Title: Protein differences between secretory progenitor/deep crypt secretory cells and stem cells in the mouse colon

Stem cells and secretory-lineage cells were flow-sorted from young adult C57BL/6 mouse colon. The secretory population consists of secretory progenitors and deep crypt secretory cells, which are Reg4-positive support cells at the crypt base, with a possible minor share of goblet cells. Small numbers of sorted cells were compared by label-free mass spectrometry, contrasting the secretory population with stem cells.

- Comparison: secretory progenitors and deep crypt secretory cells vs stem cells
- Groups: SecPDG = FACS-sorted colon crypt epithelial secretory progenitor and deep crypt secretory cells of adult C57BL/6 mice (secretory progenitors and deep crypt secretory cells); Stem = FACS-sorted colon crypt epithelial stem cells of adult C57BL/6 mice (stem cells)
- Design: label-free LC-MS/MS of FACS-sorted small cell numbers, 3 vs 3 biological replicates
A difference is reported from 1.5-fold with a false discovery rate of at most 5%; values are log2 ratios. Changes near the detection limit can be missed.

Of 1095 proteins tested, 128 were higher and 85 lower in “SecPDG” than in “Stem”.

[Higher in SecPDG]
- Agr2; +3.3, 3/3 agree
- Muc2; +3.1, 3/3 agree
- ADSV_MOUSE (Adseverin); +3.1, 3/3 agree
- Reg4; +2.8, 3/3 agree
- Gfpt1; +2.8, 3/3 agree
- Galnt7; +2.7, 3/3 agree
- Dpysl2; +2.6, 3/3 agree
- Atp2a3; +2.6, 3/3 agree
- Fam3d; +2.6, 3/3 agree
- Ckap4; +2.5, 3/3 agree
- Pdia5; +2.4, 3/3 agree
- Txndc5; +2.4, 3/3 agree
- MIA3_MOUSE (Melanoma inhibitory activity protein 3); +2.1, 3/3 agree
- Gmppb; +2.0, 3/3 agree
- Galnt12; +2.0, 2/2 agree
- Gne; +1.9, 3/3 agree
- Uap1; +1.9, 3/3 agree
- Lman1; +1.8, 3/3 agree
- Golm1; +1.8, 3/3 agree
- Sult1c2; +1.7, 2/2 agree
- Sec31a; +1.7, 3/3 agree
- Hsd11b2; +1.7, 3/3 agree
- Anxa3; +1.7, 2/2 agree
- Arfgap3; +1.6, 3/3 agree
- Golga5; +1.6, 3/3 agree
- Pdxdc1; +1.6, 3/3 agree
- Ergic1; +1.6, 3/3 agree
- Asph; +1.6, 2/2 agree
- PCTL_MOUSE (PCTP-like protein); +1.5, 3/3 agree
- Rabac1; +1.5, 2/2 agree
- B4galnt2; +1.5, 3/3 agree
- Gsn; +1.5, 3/3 agree
- Adh1; +1.5, 3/3 agree
- Hdlbp; +1.5, 3/3 agree
- Golph3l; +1.4, 2/2 agree
- Ddost; +1.4, 3/3 agree
- Cpd; +1.4, 2/2 agree
- Nans; +1.4, 3/3 agree
- Tm9sf4; +1.4, 3/3 agree
- Krt18; +1.4, 3/3 agree
- Gmppa; +1.4, 3/3 agree
- Sh3bgrl3; +1.3, 3/3 agree
- Pmm2; +1.3, 3/3 agree
- Copa; +1.3, 3/3 agree
- APEH_MOUSE (Acylamino-acid-releasing enzyme); +1.3, 3/3 agree
- Anxa5; +1.3, 3/3 agree
- Sec23b; +1.3, 3/3 agree
- Copb1; +1.2, 3/3 agree
- Copb2; +1.2, 3/3 agree
- Copg1; +1.2, 3/3 agree
- Clca1; +1.2, 3/3 agree
- Lgals4; +1.2, 3/3 agree
- Tmsb10; +1.2, 3/3 agree
- Gale; +1.2, 3/3 agree
- Krt7; +1.2, 3/3 agree
- Ppif; +1.1, 3/3 agree
- Ufc1; +1.1, 3/3 agree
- Sdf2l1; +1.1, 3/3 agree
- P4hb; +1.1, 3/3 agree
- GRP78_MOUSE (78 kDa glucose-regulated protein); +1.1, 3/3 agree
- Tmed9; +1.1, 3/3 agree
- Golim4; +1.1, 3/3 agree
- Pdia3; +1.1, 3/3 agree
- Ssr4; +1.1, 3/3 agree
- Mydgf; +1.1, 3/3 agree
- Galnt4; +1.1, 2/2 agree
- Rab25; +1.1, 3/3 agree
- Rrbp1; +1.0, 3/3 agree
- Arhgap1; +1.0, 3/3 agree
- Stt3a; +1.0, 3/3 agree
- Cnpy2; +1.0, 3/3 agree
- Rab1b; +1.0, 3/3 agree
- Aldh3a2; +1.0, 3/3 agree
- Rpn2; +1.0, 3/3 agree
- Aacs; +1.0, 3/3 agree
- Gnai2; +1.0, 3/3 agree
- Srprb; +1.0, 3/3 agree
- Rab2a/Rab2b; +1.0, 3/3 agree
- Arcn1; +1.0, 3/3 agree
- Muc13; +1.0, 3/3 agree
- Pdia6; +1.0, 3/3 agree
- Lman2; +1.0, 3/3 agree
- Uggt1; +0.9, 3/3 agree
- Gfus; +0.9, 3/3 agree
- Cope; +0.9, 3/3 agree
- Erp44; +0.9, 3/3 agree
- Golga2; +0.9, 3/3 agree
- Acbd3; +0.9, 3/3 agree
- Dnajb11; +0.9, 2/2 agree
- Mlec; +0.9, 3/3 agree
- Sec22b; +0.9, 2/2 agree
- Rpn1; +0.9, 3/3 agree
- Wars1; +0.9, 3/3 agree
- Itga2; +0.9, 3/3 agree
- Acot7; +0.9, 3/3 agree
- Ssr1; +0.9, 3/3 agree
- Ppib; +0.8, 3/3 agree
- Gmds; +0.8, 3/3 agree
- Ugp2; +0.8, 3/3 agree
- Carhsp1; +0.8, 2/2 agree
- Rab1a; +0.8, 3/3 agree
- Mvp; +0.8, 3/3 agree
- Cmpk1; +0.8, 3/3 agree
- Rab18; +0.8, 3/3 agree
- Sf3b4; +0.8, 2/2 agree
- Ndufa4; +0.8, 3/3 agree
- Atp6v1a; +0.8, 3/3 agree
- Fkbp2; +0.7, 3/3 agree
- Atp2a2; +0.7, 3/3 agree
- Nucb1; +0.7, 3/3 agree
- Cmas; +0.7, 3/3 agree
- Pcbd1; +0.7, 3/3 agree
- Pdia4; +0.7, 3/3 agree
- Copz1; +0.7, 3/3 agree
- Rab6a/Rab6b; +0.7, 3/3 agree
- Scfd1; +0.7, 3/3 agree
- Slc3a2; +0.7, 3/3 agree
- Ganab; +0.7, 3/3 agree
- Calr; +0.7, 3/3 agree
- Hk1; +0.6, 3/3 agree
- Ddah1; +0.6, 3/3 agree

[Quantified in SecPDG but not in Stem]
- Sst; 3/3 replicates
- Chgb; 3/3 replicates
- Retnlb; 3/3 replicates
- Ndrg1; 3/3 replicates
- Bcas1; 3/3 replicates
- Kctd12; 3/3 replicates
- Selenom; 3/3 replicates

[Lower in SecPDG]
- Mki67; -3.3, 2/2 agree
- Cps1; -3.1, 3/3 agree
- Aldob; -2.8, 2/2 agree
- Mcm4; -2.4, 2/2 agree
- Mcm2; -2.2, 3/3 agree
- Plcb3; -2.1, 2/2 agree
- Ca1; -2.1, 3/3 agree
- Mcm3; -2.1, 3/3 agree
- Gss; -1.9, 3/3 agree
- Otc; -1.7, 3/3 agree
- Mybbp1a; -1.6, 3/3 agree
- Mthfd1; -1.6, 3/3 agree
- Gsta4; -1.6, 2/2 agree
- Ugdh; -1.6, 3/3 agree
- Cth; -1.6, 3/3 agree
- CES1D_MOUSE (Carboxylesterase 1D); -1.5, 3/3 agree
- Lad1; -1.5, 3/3 agree
- Hsph1; -1.4, 2/2 agree
- Shmt1; -1.4, 3/3 agree
- Cluh; -1.4, 2/2 agree
- Mcm7; -1.4, 3/3 agree
- Impdh2; -1.4, 3/3 agree
- Caprin1; -1.4, 3/3 agree
- Ssb; -1.4, 3/3 agree
- Ces1; -1.4, 3/3 agree
- Nasp; -1.3, 2/2 agree
- Cotl1; -1.3, 2/2 agree
- Akr7a2; -1.3, 2/2 agree
- Mcm6; -1.3, 2/2 agree
- Idh1; -1.2, 3/3 agree
- Mrps35; -1.2, 2/2 agree
- Stmn1; -1.2, 3/3 agree
- Gstm1; -1.2, 3/3 agree
- Bpnt1; -1.2, 3/3 agree
- Nudc; -1.2, 3/3 agree
- Rsl1d1; -1.1, 3/3 agree
- Trap1; -1.1, 3/3 agree
- Hdgf; -1.1, 2/2 agree
- Anp32e; -1.1, 3/3 agree
- CES1F_MOUSE (Carboxylesterase 1F {ECO:0000312); -1.1, 3/3 agree
- Akr1b8; -1.0, 2/2 agree
- Ddx21; -1.0, 3/3 agree
- Tmsb4x; -1.0, 2/2 agree
- Gart; -1.0, 2/2 agree
- Mrpl12; -1.0, 3/3 agree
- Nolc1; -1.0, 3/3 agree
- Pa2g4; -1.0, 2/2 agree
- Pycard; -0.9, 3/3 agree
- Gsto1; -0.9, 3/3 agree
- Pitrm1; -0.9, 2/2 agree
- G3bp1; -0.9, 3/3 agree
- Anp32b; -0.9, 2/2 agree
- Supt16h; -0.9, 2/2 agree
- Cbr3; -0.9, 3/3 agree
- Tpr; -0.9, 3/3 agree
- Sfn; -0.8, 3/3 agree
- Selenbp1/Selenbp2; -0.8, 3/3 agree
- PAIRB_MOUSE (Plasminogen activator inhibitor 1 RNA-binding protein); -0.8, 2/2 agree
- Rbbp7; -0.8, 3/3 agree
- Pgam1; -0.8, 3/3 agree
- Nudt21; -0.8, 2/2 agree
- Aldh1b1; -0.8, 3/3 agree
- Msra; -0.8, 3/3 agree
- Slc12a2; -0.8, 3/3 agree
- Anp32a; -0.8, 3/3 agree
- Ahcy; -0.8, 3/3 agree
- Acp6; -0.8, 2/2 agree
- Cct6a; -0.8, 3/3 agree
- Set; -0.8, 3/3 agree
- Snrnp200; -0.7, 2/2 agree
- Lonp1; -0.7, 3/3 agree
- Isyna1; -0.7, 3/3 agree
- Hdac1; -0.7, 3/3 agree
- Ncl; -0.7, 3/3 agree
- Fbp2; -0.7, 3/3 agree
- Adh5; -0.7, 3/3 agree
- Hadh; -0.7, 3/3 agree
- Dek; -0.7, 2/2 agree
- Psip1; -0.6, 3/3 agree
- Cbr1; -0.6, 3/3 agree
- Pcna; -0.6, 3/3 agree
- GRP75_MOUSE (Stress-70 protein, mitochondrial); -0.6, 3/3 agree
- Oat; -0.6, 3/3 agree
- Sptbn1; -0.6, 3/3 agree
- Raly; -0.6, 3/3 agree

Mucin production and processing proteins are higher in the secretory cells. These include Muc2, Agr2, Fam3d and Reg4, together with O-glycosylation and sugar-nucleotide enzymes (Galnt7, Galnt12, Gfpt1, Gne, Uap1) and ER-to-Golgi transport factors (Lman1, Sec31a, Ergic1). Stem cells instead hold more proliferation proteins such as Ki-67 and the MCM helicase subunits. Somatostatin and secretogranin-1 are detected only in the secretory population, which suggests that it also contains some enteroendocrine-lineage cells.